## Streptomyces coelicolor SCO3111, putative ABC transport system ATP-binding protein

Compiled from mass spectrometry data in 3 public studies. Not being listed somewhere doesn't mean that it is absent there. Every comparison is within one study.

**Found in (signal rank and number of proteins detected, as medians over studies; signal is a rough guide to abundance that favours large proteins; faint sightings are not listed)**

cultured cells  rank 1000 of 1800 (3 studies, 920 to 1200)

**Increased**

mycelium of Streptomyces coelicolor M1152 from batch fermentations vs mycelium of Streptomyces coelicolor M145 from batch fermentations; M1152 vs M145 at 33 h after inoculation: 7.6x (n=3)
Streptomyces coelicolor A3(2) scbA deletion strains grown on solid 79NG medium; atrA overexpression vs empty vector, both in scbA deletion strain, 27 h: 3.8x (n=3)

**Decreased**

mycelium of Streptomyces coelicolor M1152 from batch fermentations; 65 h vs 33 h after inoculation (after vs before phosphate depletion): 2.6x (n=3)